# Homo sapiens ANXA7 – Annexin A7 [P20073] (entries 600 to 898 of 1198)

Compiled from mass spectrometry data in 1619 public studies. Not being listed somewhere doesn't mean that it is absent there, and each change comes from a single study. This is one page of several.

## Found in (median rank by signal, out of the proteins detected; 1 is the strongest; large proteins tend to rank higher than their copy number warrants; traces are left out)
- Flp-In 293 cells — rank 1300 of 7700 (1 study)
- HEK293 cells — rank 1100 of 5500 (52 studies, middle half 810 to 1300)
- NBL-S cells — rank 900 of 3900 (1 study)
- alveolar type 2 epithelial cells — rank 730 of 2600 (1 study)
- trophectoderm stem cells — rank 790 of 3000 (1 study)
- Huh-7 Lunet cells — rank 750 of 2700 (1 study)
- ileum — rank 860 of 3500 (1 study)
- endometrial stromal cells — rank 520 of 1300 (1 study)
- HAP1 cells — rank 1200 of 7000 (12 studies, middle half 1000 to 1400)
- PLB-985 cells — rank 1100 of 5900 (1 study)
- Hs 578T cells — rank 1100 of 5800 (1 study)
- HEK293T cells — rank 1100 of 5500 (42 studies, middle half 900 to 1600)
- HFFF2 cells (Homo sapiens with Human betaherpesvirus 5) — rank 1200 of 6800 (1 study)
- OE19 cells — rank 840 of 3200 (1 study)
- cancer cell lines — rank 1200 of 6900 (2 studies, 1200 to 1300)
- type 1 skeletal muscle fibers — rank 640 of 1900 (1 study)
- SK-N-BE(2) cells — rank 1200 of 6600 (2 studies, 790 to 1600)
- high-grade glioma — rank 870 of 3500 (2 studies, 790 to 940)
- colorectal adenoma — rank 1100 of 5200 (2 studies, 930 to 1200)
- THP-1 macrophages — rank 930 of 4000 (10 studies, middle half 890 to 1100)
- adipose-derived stem cells — rank 820 of 3100 (1 study)
- pancreas — rank 890 of 3600 (6 studies, 450 to 980)
- gastric cancer cell lines — rank 1300 of 7500 (1 study)
- circulating osteoprogenitor cells — rank 800 of 2900 (1 study)
- A549-ACE2 cells (Homo sapiens with Severe acute respiratory syndrome-related coronavirus) — rank 1100 of 5700 (1 study)
- OVSAHO cells — rank 1100 of 5000 (1 study)
- A549 cells (Homo sapiens with Human adenovirus C serotype 5) — rank 1100 of 5600 (1 study)
- inner limiting membrane — rank 390 of 670 (1 study)
- LN-229 cells — rank 660 of 2000 (2 studies, 380 to 950)
- H1299 cells — rank 1300 of 7300 (3 studies, 960 to 1700)
- pluripotent stem cells — rank 1100 of 5600 (1 study)
- gingiva — rank 570 of 1400 (1 study)
- neuroblastoma cells — rank 930 of 3800 (1 study)
- MDA-MB-231-LM2 cells — rank 1100 of 5600 (1 study)
- MKN cells — rank 710 of 2200 (1 study)
- SNU-423 cells — rank 1200 of 6600 (1 study)
- SK-N-SH cells (Homo sapiens with Japanese encephalitis virus) — rank 860 of 3200 (1 study)
- RCC4 cells — rank 1200 of 6300 (1 study)
- decidua — rank 660 of 1900 (1 study)
- cerebellum — rank 930 of 3700 (5 studies, 660 to 1200)
- prefrontal cortex — rank 620 of 1600 (3 studies, 480 to 900)
- H460 cells — rank 1100 of 4800 (2 studies, 500 to 1600)
- THP-1 cells — rank 1000 of 4400 (18 studies, middle half 830 to 1200)
- NIH:OVCAR-3 cells — rank 1100 of 4900 (1 study)
- SEM cells — rank 1400 of 8100 (1 study)
- internal thoracic artery endothelial cells — rank 840 of 3000 (1 study)
- HK-2 cells (Homo sapiens with Severe acute respiratory syndrome coronavirus 2) — rank 1000 of 4300 (1 study)
- fibroblasts (Homo sapiens with human cytomegalovirus) — rank 1200 of 6600 (1 study)
- induced pluripotent stem cells — rank 1300 of 7000 (20 studies, middle half 1100 to 1700)
- P12-ICHIKAWA cells — rank 890 of 3300 (1 study)
- liver microtissues — rank 560 of 1300 (1 study)
- HepAD38 cells — rank 1000 of 4400 (1 study)
- PANC-1 and stellate cell co-culture — rank 720 of 2200 (1 study)
- temporal cortex — rank 1100 of 4800 (2 studies, 910 to 1200)
- retina — rank 990 of 4100 (2 studies, 770 to 1200)
- lens capsule — rank 400 of 680 (2 studies, 330 to 480)
- neural progenitor cells — rank 1300 of 6500 (4 studies, 1100 to 1600)
- LN-18 cells — rank 740 of 2300 (1 study)
- lung microvascular endothelial cells — rank 1100 of 4600 (1 study)
- olfactory neuroepithelial cells — rank 840 of 2900 (1 study)
- SK-N-SH cells — rank 900 of 3300 (1 study)
- SK-N-SH cells (Homo sapiens with West Nile virus) — rank 890 of 3200 (1 study)
- brain — rank 1100 of 4700 (5 studies, 400 to 1400)
- MelJuSo cells — rank 1100 of 5000 (2 studies, 720 to 1500)
- esophagus — rank 830 of 2800 (6 studies, 210 to 1100)
- glioblastoma — rank 920 of 3400 (8 studies, middle half 800 to 1100)
- MKL-1 cells (Homo sapiens with Merkel cell polyomavirus) — rank 990 of 3900 (1 study)
- ES-2 cells — rank 1100 of 4800 (1 study)
- HFE cells — rank 650 of 1700 (1 study)
- SK-HEP-1 cells — rank 950 of 3600 (1 study)
- Expi293F cells — rank 920 of 3400 (1 study)
- epithelial cells — rank 850 of 2900 (1 study)
- coronary artery endothelial cells — rank 990 of 3900 (4 studies, 510 to 1100)
- SH-SY5Y cells — rank 1300 of 7100 (15 studies, middle half 1100 to 1600)
- umbilical cord blood — rank 740 of 2200 (1 study)
- lens — rank 470 of 880 (2 studies)
- SIG-M5 cells — rank 1200 of 5800 (1 study)
- NUGC cells — rank 750 of 2200 (1 study)
- SW1710 cells — rank 800 of 2500 (1 study)
- gingival crevicular fluid — rank 470 of 880 (1 study)
- NCH82 cells — rank 810 of 2600 (1 study)
- dental pulp — rank 470 of 870 (1 study)
- Burkitt lymphoma tumor — rank 1100 of 4900 (1 study)
- SW1990 cells — rank 1300 of 7000 (1 study)
- DLD-1 cells — rank 1000 of 4200 (8 studies, middle half 920 to 1200)
- 293T cells — rank 1200 of 5400 (2 studies)
- osteosarcoma cells — rank 1400 of 7100 (1 study)
- hTERT-BJ-5ta fibroblasts — rank 780 of 2300 (1 study)
- A2780 cells — rank 1300 of 6100 (4 studies, 880 to 1500)
- OKF6/TERT1 cells — rank 1000 of 4100 (1 study)
- C-33 A cells — rank 600 of 1400 (1 study)
- fibroblasts — rank 1200 of 5700 (6 studies, 310 to 2100)
- BT-474 cells — rank 1200 of 5800 (4 studies, 440 to 1800)
- pancreatic cancer cells — rank 1300 of 6300 (3 studies, 580 to 1700)
- cardiac organoids — rank 1200 of 5200 (2 studies, 1100 to 1300)
- midbrain organoids — rank 1100 of 4400 (2 studies, 760 to 1400)
- dorsolateral prefrontal cortex — rank 880 of 2800 (1 study)
- breast cell lines — rank 800 of 2300 (1 study)
- T-REx-293 cells — rank 1400 of 7100 (2 studies, 1300 to 1500)
- OCI-AML5 cells — rank 1300 of 5900 (1 study)
- arterial media — rank 430 of 670 (1 study)
- colorectal cancer organoids — rank 1100 of 4600 (4 studies, 260 to 2200)
- LGG275 astrocytoma cells — rank 1200 of 5300 (1 study)
- HK-2 cells — rank 1100 of 4600 (2 studies, 1100 to 1200)
- Huh7 cells (Homo sapiens with Poliovirus) — rank 700 of 1800 (1 study)
- KM12 cells — rank 1200 of 5500 (2 studies, 770 to 1700)
- LM3 cells — rank 1200 of 5300 (1 study)
- THP-1 cells (Homo sapiens with Mycobacterium marinum) — rank 920 of 3100 (1 study)
- kidney organoids — rank 1000 of 3800 (2 studies, 820 to 1300)
- menstrual blood-derived mesenchymal stem cells — rank 600 of 1300 (1 study)
- A375 cells — rank 1300 of 5600 (14 studies, middle half 1100 to 1500)
- BT-20 cells — rank 1300 of 6000 (2 studies, 800 to 1800)
- sperm — rank 1100 of 4000 (7 studies, 390 to 2300)
- IGROV1 cells — rank 1200 of 5200 (1 study)
- choroid plexus organoids — rank 1300 of 6300 (1 study)
- C3A cells — rank 1000 of 3400 (1 study)
- bile — rank 770 of 2000 (2 studies, 670 to 870)
- abdominal aorta — rank 420 of 600 (1 study)
- MCF10A cells — rank 1200 of 4500 (10 studies, middle half 1000 to 1200)
- HFF-1 cells (Homo sapiens with Monkeypox virus) — rank 940 of 3000 (1 study)
- SNU-C5 cells (Homo sapiens with Escherichia coli) — rank 1600 of 9100 (1 study)
- U251 cells — rank 1300 of 5400 (3 studies, 800 to 1300)
- pancreatic ductal adenocarcinoma cells — rank 650 of 1400 (1 study)
- iPSC-derived midbrain progenitor cells — rank 1400 of 6700 (1 study)
- UPMM2 cells — rank 950 of 3000 (1 study)
- C-28/I2 cells — rank 1100 of 3800 (1 study)
- esophageal epithelium — rank 870 of 2500 (1 study)
- SNU-C5 cells — rank 1600 of 8000 (1 study)
- NCI-H838 cells — rank 990 of 3100 (1 study)
- urothelial tumor cells — rank 1100 of 3700 (1 study)
- cortical organoids — rank 1200 of 4900 (4 studies, 860 to 1800)
- BeWo b30 cells — rank 1100 of 4000 (1 study)
- hepatic progenitor cells — rank 1000 of 3400 (1 study)
- outer annulus fibrosus — rank 690 of 1500 (1 study)
- induced neurons — rank 1400 of 5900 (5 studies, 720 to 1400)
- retinal pigment epithelium — rank 1500 of 7100 (1 study)
- granulosa cells — rank 1100 of 4000 (4 studies, 900 to 1700)
- myotubes — rank 900 of 2500 (3 studies, 610 to 1000)
- iPSC-derived retinal pigment epithelium — rank 1600 of 7600 (1 study)
- upper respiratory tract swabs (Homo sapiens with Severe acute respiratory syndrome coronavirus 2) — rank 620 of 1200 (1 study)
- SeAx cells — rank 1100 of 3500 (1 study)
- NT2 cells — rank 1400 of 6100 (2 studies, 1300 to 1500)
- NUGC-4 cells — rank 870 of 2300 (1 study)
- hESC-derived organoids — rank 1500 of 7200 (1 study)
- MD55A3 cells — rank 1600 of 7700 (1 study)
- ventricular zone — rank 920 of 2600 (1 study)
- MV4-11 cells — rank 1400 of 6300 (6 studies, 830 to 1900)
- amnion — rank 840 of 2100 (1 study)
- iPSC-derived midbrain dopaminergic neurons — rank 1500 of 6800 (2 studies, 1200 to 1800)
- EGI-1 cells — rank 1400 of 5800 (1 study)
- NT2-D1 cells — rank 1300 of 4800 (1 study)
- type 2 skeletal muscle fibers — rank 800 of 1900 (1 study)
- differentiated neural progenitor cells — rank 1400 of 5900 (1 study)
- BE(2)-C cells — rank 1400 of 5400 (2 studies, 1100 to 1600)
- Huh7 cells (Homo sapiens with Zika virus) — rank 790 of 1800 (1 study)
- drain fluid — rank 710 of 1500 (1 study)
- urothelial tumoroids — rank 1100 of 3800 (1 study)
- Tig120 fibroblasts — rank 1100 of 3500 (1 study)
- GSC456 glioblastoma stem cells — rank 1600 of 7000 (1 study)
- BT12 cells — rank 910 of 2400 (1 study)
- HFF-1 cells (Homo sapiens with Human betaherpesvirus 5) — rank 1300 of 5100 (1 study)
- glioma stem cells — rank 1600 of 7000 (3 studies, 1100 to 1600)
- nucleus pulposus — rank 550 of 830 (1 study)
- KM12L4a cells — rank 1400 of 5600 (1 study)
- Patu-T cells — rank 1000 of 2800 (1 study)
- embryoid bodies — rank 1600 of 7200 (1 study)
- proximal tubular epithelial cells — rank 1500 of 6400 (1 study)
- H1975 cells — rank 1100 of 3000 (1 study)
- mammary gland — rank 590 of 950 (1 study)
- A375R cells — rank 1400 of 5600 (1 study)
- amygdala — rank 800 of 1700 (1 study)
- SW480 and SW620 cells — rank 1200 of 3700 (1 study)
- intestine — rank 940 of 2400 (2 studies, 730 to 1100)
- iPSC-derived astrocytes — rank 1600 of 6800 (4 studies, 680 to 1600)
- iPSC-derived dopaminergic neurons — rank 1800 of 8800 (1 study)
- neural stem cells — rank 1800 of 8400 (2 studies, 1500 to 2100)
- MO3.13 cells — rank 1100 of 3200 (1 study)
- ABC-1 cells — rank 1100 of 3300 (1 study)
- cytotrophoblast progenitor cells — rank 1100 of 2900 (1 study)
- stem cell-derived cerebral organoids — rank 1500 of 5600 (1 study)
- OCI-AML3 cells — rank 1300 of 4100 (3 studies, 1000 to 1300)
- HLE-B3 cells — rank 1300 of 4600 (1 study)
- triple-negative breast cancer cells — rank 940 of 2300 (1 study)
- Ewing sarcoma cells — rank 1700 of 7300 (1 study)
- WM239A cells — rank 1700 of 7200 (1 study)
- iPSC-derived cardiomyocytes — rank 1300 of 4600 (8 studies, middle half 1100 to 1600)
- SK-MEL-239 cells — rank 1400 of 4700 (1 study)
- 2102Ep cells — rank 1100 of 3200 (1 study)
- surgical drain fluid — rank 820 of 1700 (1 study)
- MCF7 and T47D cells — rank 1700 of 7400 (1 study)
- AMO-1 cells — rank 1300 of 3900 (2 studies, 1200 to 1300)
- teratoma — rank 1200 of 3400 (1 study)
- NLF cells — rank 1200 of 3600 (1 study)
- NCI-H929 cells — rank 1900 of 8500 (1 study)
- leukocytes — rank 600 of 880 (1 study)
- Mast97 cells — rank 1900 of 8700 (1 study)
- UPMM3 cells — rank 1200 of 3200 (1 study)
- NALM-6 cells — rank 1900 of 8100 (1 study)
- embryonic stem cells — rank 1800 of 7200 (5 studies, 1100 to 3700)
- HCC38 cells — rank 650 of 960 (1 study)
- SU-DIPGXIII cells — rank 1100 of 2600 (1 study)
- mammary epithelial and breast cancer cell lines — rank 1400 of 4300 (1 study)
- glioblastoma stem cells — rank 1200 of 3400 (1 study)
- SK-N-BE(2) cells (Homo sapiens with Human alphaherpesvirus 3) — rank 1600 of 5600 (1 study)
- PeTa cells — rank 1300 of 3700 (1 study)
- SUIT-2.028 cells — rank 880 of 1700 (1 study)
- fibroblasts (Homo sapiens with Human betaherpesvirus 5) — rank 1700 of 6900 (1 study)
- ovarian clear cell carcinoma cells — rank 1700 of 6100 (1 study)
- melanoma tumor — rank 1100 of 2700 (1 study)
- KCNR cells — rank 2000 of 8700 (1 study)
- stem cell-derived cardiomyocyte aggregates — rank 1300 of 4000 (1 study)
- CHME3 cells — rank 1300 of 3800 (1 study)
- B-ALL cells — rank 920 of 1800 (1 study)
- placenta — rank 860 of 1600 (3 studies, 640 to 1000)
- 1BR3-hTERT cells — rank 1900 of 7400 (1 study)
- cerebral organoids — rank 1600 of 5700 (8 studies, middle half 1000 to 1800)
- ACH-3P cells — rank 1100 of 2600 (1 study)
- motor cortex — rank 1200 of 3000 (1 study)
- Huh7 cells (Homo sapiens with SARS coronavirus) — rank 1800 of 6500 (1 study)
- SU.86.86 cells — rank 1900 of 7900 (1 study)
- HSC-6 cells — rank 1200 of 3200 (1 study)
- SCC-25 cells — rank 1200 of 3300 (1 study)
- tear fluid and conjunctival cells — rank 720 of 1100 (1 study)
- intermediate monocytes — rank 1400 of 4100 (1 study)
- lymphoma cell lines — rank 2100 of 9100 (1 study)
- brainstem organoids — rank 1200 of 3000 (1 study)
- H1944 cells — rank 1100 of 2700 (1 study)
- VM-Cub-1 cells — rank 1100 of 2400 (1 study)
- WaGa cells (Homo sapiens with Merkel cell polyomavirus) — rank 1400 of 4200 (1 study)
- urine — rank 1000 of 2200 (5 studies, 500 to 1500)
- RD cells (Homo sapiens with Enterovirus A71) — rank 1100 of 2600 (1 study)
- cultured adipocytes — rank 1700 of 6000 (1 study)
- SGBS preadipocytes — rank 1200 of 2600 (1 study)
- CuFi-5 cells — rank 1400 of 3700 (1 study)
- iPS cells — rank 1300 of 3400 (5 studies, 650 to 1400)
- TIG-3 cells — rank 1900 of 6700 (1 study)
- OMM2.5 cells — rank 1300 of 3400 (1 study)
- MCF7-TR cells — rank 1300 of 3100 (1 study)
- double-positive cells — rank 1800 of 5800 (1 study)
- ChiPS4 cells — rank 1400 of 3900 (1 study)
- astrocytes (Homo sapiens with Severe acute respiratory syndrome coronavirus 2) — rank 1700 of 5600 (1 study)
- lymph node perfusate — rank 900 of 1500 (1 study)
- RERF-LC-KJ cells — rank 1300 of 3300 (1 study)
- duodenum — rank 810 of 1200 (1 study)
- MAST109 cells — rank 2200 of 8700 (1 study)
- HFF cells infected with parasites (Toxoplasma gondii with Homo sapiens) — rank 1500 of 4000 (1 study)
- iPSC-derived neurons — rank 2000 of 6800 (6 studies, 1500 to 2500)
- QH cells — rank 1400 of 3500 (1 study)
- amniotic fluid cells — rank 1000 of 1800 (3 studies, 770 to 1100)
- Huh7 xenograft tumor (Homo sapiens with Mus musculus) — rank 1600 of 4400 (1 study)
- iPSC-derived cardiomyocyte differentiation culture — rank 1600 of 4400 (1 study)
- mammary xenograft tumor (Homo sapiens with Mus musculus) — rank 2300 of 8100 (1 study)
- KURAMOCHI cells — rank 1800 of 5100 (1 study)
- differentiated SH-SY5Y cells — rank 920 of 1300 (1 study)
- brain organoids (Homo sapiens with Oropouche virus) — rank 1800 of 5200 (1 study)
- iPSC-derived cardiac cells — rank 2100 of 6800 (1 study)
- adrenal medulla — rank 1300 of 2400 (1 study)
- HEK293T cells (Homo sapiens with Severe acute respiratory syndrome coronavirus 2) — rank 1900 of 5200 (1 study)
- H1688 cells — rank 1200 of 2200 (1 study)
- SK-N-BE(2)-C cells — rank 1800 of 4700 (1 study)
- neurons — rank 2000 of 5800 (1 study)
- neural stem cell spheroids — rank 1400 of 2600 (1 study)
- iPSC-derived podocytes — rank 1600 of 3400 (1 study)
- UMRC-2 cells — rank 1300 of 2400 (1 study)
- Merkel cell carcinoma xenograft tumor (Homo sapiens with Mus musculus) — rank 2800 of 11000 (1 study)
- MEL202 R625G-DEG cells — rank 2400 of 7900 (1 study)
- temporal lobe — rank 1700 of 3800 (1 study)
- iPSC-derived neuronal cells — rank 2400 of 7600 (1 study)
- Huh7 cells (Homo sapiens with Dengue virus) — rank 1200 of 1800 (1 study)
- cortical plate — rank 1400 of 2600 (1 study)
- occipital cortex — rank 1800 of 3800 (1 study)
- HD-MB03 cells — rank 1900 of 4300 (2 studies, 1800 to 2000)
- OCI-AML2 cells — rank 2100 of 5200 (2 studies, 1800 to 2400)
- K029A cells — rank 2300 of 6600 (1 study)
- pluripotent stem cell-derived neurons — rank 1900 of 4100 (1 study)
- astrocytes (Homo sapiens with Human immunodeficiency virus 1 with Severe acute respiratory syndrome coronavirus 2) — rank 2200 of 5600 (1 study)
- 451Lu cells — rank 1900 of 4000 (1 study)
- cortical neurons — rank 1400 of 2200 (1 study)
- frontal lobe — rank 1600 of 3000 (1 study)
- glioblastoma tumor — rank 1700 of 3100 (1 study)
- BxPC-3 cells — rank 1800 of 3300 (3 studies, 810 to 1800)
- diffuse intrinsic pontine glioma cells — rank 2000 of 3800 (1 study)
- cultured breast cell line — rank 2900 of 6900 (1 study)
- medulla oblongata — rank 1900 of 2900 (1 study)
- OCI cells — rank 1900 of 2900 (1 study)
- MDA-MB-415 cells — rank 2300 of 4000 (1 study)
- iPSC-derived neural cells — rank 3300 of 8300 (1 study)
- Flp-In T-REx 293 cells — rank 3400 of 8300 (1 study)
- D283 Med cells — rank 3600 of 9600 (1 study)
- HCC1937 cells — rank 2400 of 4100 (1 study)
- N/TERT-1 keratinocytes — rank 3200 of 6900 (1 study)
- parietal cortex — rank 2500 of 3700 (1 study)

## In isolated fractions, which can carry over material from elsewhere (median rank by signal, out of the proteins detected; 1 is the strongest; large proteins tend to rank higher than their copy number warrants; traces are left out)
- cerebrospinal fluid, extracellular vesicles — rank 13 of 470 (1 study)
- MT-2 cells, extracellular vesicles (Homo sapiens with human T-lymphotropic virus 1) — rank 48 of 570 (1 study)
- PC-3 cells, extracellular vesicles — rank 64 of 1000 (3 studies, 34 to 150)
- skin, amyloid fibril extract — rank 88 of 1900 (1 study)
- stromal vascular fraction, extracellular vesicles — rank 43 of 390 (1 study)
- LNCaP cells, extracellular vesicles — rank 140 of 3800 (1 study)
- C91/PL cells, virions (Homo sapiens with Human T-lymphotropic virus 1) — rank 110 of 2100 (1 study)